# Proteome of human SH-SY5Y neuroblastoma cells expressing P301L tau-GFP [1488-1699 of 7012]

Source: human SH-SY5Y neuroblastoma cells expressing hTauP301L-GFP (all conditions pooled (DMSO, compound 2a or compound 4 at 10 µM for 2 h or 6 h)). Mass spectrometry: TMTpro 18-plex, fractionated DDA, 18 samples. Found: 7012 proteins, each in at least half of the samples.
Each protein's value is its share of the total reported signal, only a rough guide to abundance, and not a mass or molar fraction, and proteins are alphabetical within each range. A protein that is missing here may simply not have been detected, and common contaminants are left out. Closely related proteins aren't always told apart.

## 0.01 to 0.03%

| gene | protein name |
| --- | --- |
| ACAD9 | Complex I assembly factor ACAD9, mitochondrial |
| ADGRL2 | Adhesion G protein-coupled receptor L2 |
| ADI1 | Acireductone dioxygenase |
| ADK | Adenosine kinase |
| ADSL | Adenylosuccinate lyase |
| AHCTF1 | Protein ELYS |
| ANXA7 | Annexin A7 |
| AP2A2 | AP-2 complex subunit alpha-2 |
| AP3B1 | AP-3 complex subunit beta-1 |
| ARHGEF7 | Rho guanine nucleotide exchange factor 7 |
| ARPC5L | Actin-related protein 2/3 complex subunit 5-like protein |
| ARVCF | Splicing regulator ARVCF |
| AS3MT | Arsenite methyltransferase |
| ATAD2 | ATPase family AAA domain-containing protein 2 |
| ATP5F1C | ATP synthase F(1) complex subunit gamma, mitochondrial |
| ATP6V1G1 | V-type proton ATPase subunit G 1 |
| BAZ1A | Bromodomain adjacent to zinc finger domain protein 1A |
| BIRC6 | Dual E2 ubiquitin-conjugating enzyme/E3 ubiquitin-protein ligase BIRC6 |
| BLMH | Bleomycin hydrolase |
| BPTF | Nucleosome-remodeling factor subunit BPTF |
| CAPN2 | Calpain-2 catalytic subunit |
| CAPNS1 | Calpain small subunit 1 |
| CASP3 | Caspase-3 |
| CCDC47 | PAT complex subunit CCDC47 |
| CDV3 | Protein CDV3 homolog |
| CHD1L | Chromodomain-helicase-DNA-binding protein 1-like |
| CHD7 | Chromodomain-helicase-DNA-binding protein 7 |
| CIRBP | Cold-inducible RNA-binding protein |
| CLINT1 | Clathrin interactor 1 |
| COPE | Coatomer subunit epsilon |
| CPSF2 | Cleavage and polyadenylation specificity factor subunit 2 |
| CPSF3 | Cleavage and polyadenylation specificity factor subunit 3 |
| CSTF1 | Cleavage stimulation factor subunit 1 |
| CTCF | Transcriptional repressor CTCF |
| CYC1 | Cytochrome c1, heme protein, mitochondrial |
| DARS2 | Aspartate--tRNA ligase, mitochondrial |
| DCPS | m7GpppX diphosphatase |
| DDC | Aromatic-L-amino-acid decarboxylase |
| DDT/DDTL | D-dopachrome decarboxylase |
| DHX16 | Pre-mRNA-splicing factor ATP-dependent RNA helicase DHX16 |
| DNAJB11 | DnaJ homolog subfamily B member 11 |
| DRG1 | Developmentally-regulated GTP-binding protein 1 |
| DYNLRB1 | Dynein light chain roadblock-type 1 |
| EIF2B1 | Translation initiation factor eIF2B subunit alpha |
| ELP1 | Elongator complex protein 1 |
| ENOPH1 | Enolase-phosphatase E1 |
| ERP44 | Endoplasmic reticulum resident protein 44 |
| EXOC1 | Exocyst complex component 1 |
| EXOC7 | Exocyst complex component 7 |
| EXOSC6 | Exosome complex component MTR3 |
| FDFT1 | Squalene synthase |
| FKBP5 | Peptidyl-prolyl cis-trans isomerase FKBP5 |
| FKBP9 | Peptidyl-prolyl cis-trans isomerase FKBP9 |
| FNBP1L | Formin-binding protein 1-like |
| GALK1 | Galactokinase |
| GATAD2B | Transcriptional repressor p66-beta |
| GBA1 | Lysosomal acid glucosylceramidase |
| GIT1 | ARF GTPase-activating protein GIT1 |
| GMFB | Glia maturation factor beta |
| GNA13 | Guanine nucleotide-binding protein subunit alpha-13 |
| GPKOW | G-patch domain and KOW motifs-containing protein |
| GPX1 | Glutathione peroxidase 1 |
| GTF2F1 | General transcription factor IIF subunit 1 |
| HBS1L | HBS1-like protein |
| HELLS | Lymphoid-specific helicase |
| HMGB3 | High mobility group protein B3 |
| HSPBP1 | Hsp70-binding protein 1 |
| HTT | Huntingtin |
| KIAA1217 | Sickle tail protein homolog |
| KIF15 | Kinesin-like protein KIF15 |
| KIFC1 | Kinesin-like protein KIFC1 |
| KLC2 | Kinesin light chain 2 |
| LAMB1 | Laminin subunit beta-1 |
| LAMP1 | Lysosome-associated membrane glycoprotein 1 |
| LANCL1 | Glutathione S-transferase LANCL1 |
| LIN7C | Protein lin-7 homolog C |
| LSM14A | Protein LSM14 homolog A |
| LSM3 | U6 snRNA-associated Sm-like protein LSm3 |
| LTV1 | Protein LTV1 homolog |
| LYAR | Cell growth-regulating nucleolar protein |
| LZIC | Protein LZIC |
| MAP2K6 | Dual specificity mitogen-activated protein kinase kinase 6 |
| MARCKS | Myristoylated alanine-rich C-kinase substrate |
| MCCC2 | Methylcrotonoyl-CoA carboxylase beta chain, mitochondrial |
| ME1 | NADP-dependent malic enzyme |
| METAP1 | Methionine aminopeptidase 1 |
| METAP2 | Methionine aminopeptidase 2 |
| METTL3 | N(6)-adenosine-methyltransferase catalytic subunit METTL3 |
| MLEC | Malectin |
| MMUT | Methylmalonyl-CoA mutase, mitochondrial |
| MOGS | Mannosyl-oligosaccharide glucosidase |
| MRPL11 | Large ribosomal subunit protein uL11m |
| MRPL19 | Large ribosomal subunit protein bL19m |
| MRPL28 | Large ribosomal subunit protein bL28m |
| MRPL37 | Large ribosomal subunit protein mL37 |
| MRPS27 | Small ribosomal subunit protein mS27 |
| MRPS9 | Small ribosomal subunit protein uS9m |
| MRTO4 | mRNA turnover protein 4 homolog |
| MYO6 | Unconventional myosin-VI |
| NACA | Nascent polypeptide-associated complex subunit alpha |
| NAE1 | NEDD8-activating enzyme E1 regulatory subunit |
| NANS | N-acetylneuraminate-9-phosphate synthase |
| NCBP3 | Nuclear cap-binding protein subunit 3 |
| NCOA5 | Nuclear receptor coactivator 5 |
| NDC80 | Kinetochore protein NDC80 homolog |
| NDUFA5 | NADH dehydrogenase [ubiquinone] 1 alpha subcomplex subunit 5 |
| NDUFC2/NDUFC2-KCTD14 | NADH dehydrogenase [ubiquinone] 1 subunit C2 |
| NDUFS2 | NADH dehydrogenase [ubiquinone] iron-sulfur protein 2, mitochondrial |
| NDUFV1 | NADH dehydrogenase [ubiquinone] flavoprotein 1, mitochondrial |
| NEMF | Ribosome quality control complex subunit NEMF |
| NIF3L1 | NIF3-like protein 1 |
| NIPSNAP2 | Protein NipSnap homolog 2 |
| NOL6 | Nucleolar protein 6 |
| NOMO2/NOMO3/NOMO1 | BOS complex subunit NOMO2 |
| NOSIP | Nitric oxide synthase-interacting protein |
| NUDCD1 | NudC domain-containing protein 1 |
| NUP37 | Nucleoporin Nup37 |
| NUP50 | Nuclear pore complex protein Nup50 |
| OSBPL8 | Oxysterol-binding protein-related protein 8 |
| PAK1IP1 | p21-activated protein kinase-interacting protein 1 |
| PDCD4 | Programmed cell death protein 4 |
| PDCD6 | Programmed cell death protein 6 |
| PGRMC1 | Membrane-associated progesterone receptor component 1 |
| PIN4 | Peptidyl-prolyl cis-trans isomerase NIMA-interacting 4 |
| PLPBP | Pyridoxal phosphate homeostasis protein |
| PMM2 | Phosphomannomutase 2 |
| PNO1 | RNA-binding protein PNO1 |
| POLA1 | DNA polymerase alpha catalytic subunit |
| POLDIP2 | Polymerase delta-interacting protein 2 |
| POLR1B | DNA-directed RNA polymerase I subunit RPA2 |
| POLR2C | DNA-directed RNA polymerase II subunit RPB3 |
| POLR2H | DNA-directed RNA polymerases I, II, and III subunit RPABC3 |
| PPIG | Peptidyl-prolyl cis-trans isomerase G |
| PPIL3 | Peptidyl-prolyl cis-trans isomerase-like 3 |
| PPM1A | Protein phosphatase 1A |
| PPM1B | Protein phosphatase 1B |
| PPP1R9B | Neurabin-2 |
| PPP2R5D | Serine/threonine-protein phosphatase 2A 56 kDa regulatory subunit delta isoform |
| PPP4R3A | Serine/threonine-protein phosphatase 4 regulatory subunit 3A |
| PPP6R3 | Serine/threonine-protein phosphatase 6 regulatory subunit 3 |
| PRC1 | Protein regulator of cytokinesis 1 |
| PUM2 | Pumilio homolog 2 |
| PWP1 | Periodic tryptophan protein 1 homolog |
| QNG1 | Queuosine 5'-phosphate N-glycosylase/hydrolase |
| RANBP3 | Ran-binding protein 3 |
| RAVER1 | Ribonucleoprotein PTB-binding 1 |
| RBBP5 | Retinoblastoma-binding protein 5 |
| RBM34 | RNA-binding protein 34 |
| RCN1 | Reticulocalbin-1 |
| RELA | Transcription factor p65 |
| RFC1 | Replication factor C subunit 1 |
| RNASEH2B | Ribonuclease H2 subunit B |
| RPA2 | Replication protein A 32 kDa subunit |
| RPAP3 | RNA polymerase II-associated protein 3 |
| RPRD2 | Regulation of nuclear pre-mRNA domain-containing protein 2 |
| RRP9 | U3 small nucleolar RNA-interacting protein 2 |
| RSF1 | Remodeling and spacing factor 1 |
| SAMHD1 | Deoxynucleoside triphosphate triphosphohydrolase SAMHD1 |
| SCAMP1 | Secretory carrier-associated membrane protein 1 |
| SCAMP3 | Secretory carrier-associated membrane protein 3 |
| SCG3 | Secretogranin-3 |
| SEC16A | Protein transport protein Sec16A |
| SEC24C | Protein transport protein Sec24C |
| SH3BGRL3 | SH3 domain-binding glutamic acid-rich-like protein 3 |
| SLC25A1 | Tricarboxylate transport protein, mitochondrial |
| SLC25A22 | Mitochondrial glutamate carrier 1 |
| SLC25A24 | Mitochondrial adenyl nucleotide antiporter SLC25A24 |
| SLC4A1AP | Kanadaptin |
| SMAP | Small acidic protein |
| SNRPC | U1 small nuclear ribonucleoprotein C |
| SNX1 | Sorting nexin-1 |
| SPC25 | Kinetochore protein Spc25 |
| SPECC1 | Cytospin-B |
| SRPRA | Signal recognition particle receptor subunit alpha |
| STRN4 | Striatin-4 |
| SYNPO2 | Synaptopodin-2 |
| TBC1D15 | TBC1 domain family member 15 |
| TBRG4 | FAST kinase domain-containing protein 4 |
| THOC1 | THO complex subunit 1 |
| THOC3 | THO complex subunit 3 |
| TIMM13 | Mitochondrial import inner membrane translocase subunit Tim13 |
| TIMM50 | Mitochondrial import inner membrane translocase subunit TIM50 |
| TIMM8A | Mitochondrial import inner membrane translocase subunit Tim8 A |
| TMOD3 | Tropomodulin-3 |
| TNRC18 | Trinucleotide repeat-containing gene 18 protein |
| TOMM5 | Mitochondrial import receptor subunit TOM5 homolog |
| TSG101 | Tumor susceptibility gene 101 protein |
| TSPYL5 | Testis-specific Y-encoded-like protein 5 |
| TUBG1/TUBG2 | Tubulin gamma-1 chain |
| TXN | Thioredoxin |
| TXNDC17 | Thioredoxin domain-containing protein 17 |
| UBA3 | NEDD8-activating enzyme E1 catalytic subunit |
| UBE2Z | Ubiquitin-conjugating enzyme E2 Z |
| UBL5 | Ubiquitin-like protein 5 |
| UBQLN4 | Ubiquilin-4 |
| UBXN7 | UBX domain-containing protein 7 |
| UFC1 | Ubiquitin-fold modifier-conjugating enzyme 1 |
| UGDH | UDP-glucose 6-dehydrogenase |
| UQCRB | Cytochrome b-c1 complex subunit 7 |
| UQCRFS1/UQCRFS1P1 | Cytochrome b-c1 complex subunit Rieske, mitochondrial |
| USP11 | Ubiquitin carboxyl-terminal hydrolase 11 |
| UTP15 | U3 small nucleolar RNA-associated protein 15 homolog |
| UTP18 | U3 small nucleolar RNA-associated protein 18 homolog |
| UTP20 | Small subunit processome component 20 homolog |
| UTP4 | U3 small nucleolar RNA-associated protein 4 homolog |
| VPS29 | Vacuolar protein sorting-associated protein 29 |
| WASHC5 | WASH complex subunit 5 |
| WDHD1 | WD repeat and HMG-box DNA-binding protein 1 |
| WDR36 | WD repeat-containing protein 36 |
| YTHDF2 | YTH domain-containing family protein 2 |
| ZC3HAV1 | Zinc finger CCCH-type antiviral protein 1 |
| ZNF326 | DBIRD complex subunit ZNF326 |